## CPD Carboxypeptidase D, Bos taurus

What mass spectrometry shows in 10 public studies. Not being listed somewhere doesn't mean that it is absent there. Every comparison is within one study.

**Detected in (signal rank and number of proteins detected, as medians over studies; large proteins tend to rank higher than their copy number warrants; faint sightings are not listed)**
- testis | rank 530 of 4400 (1 study)
- sperm | rank 810 of 2500 (1 study)
- cumulus cells | rank 810 of 2100 (1 study)
- arcuate nucleus | rank 1200 of 4300 (1 study)
- granulosa cells | rank 1700 of 4100 (1 study)
- anterior pituitary | rank 1600 of 3800 (1 study)
- kidney | rank 2100 of 5200 (1 study)
- MDBK cells | rank 1700 of 3100 (1 study)
- MDBK cells (Bos taurus with Caprine alphaherpesvirus 1) | rank 2000 of 3100 (1 study)
- submandibular gland | rank 2000 of 3100 (1 study)
- myoblasts | rank 2900 of 4800 (1 study)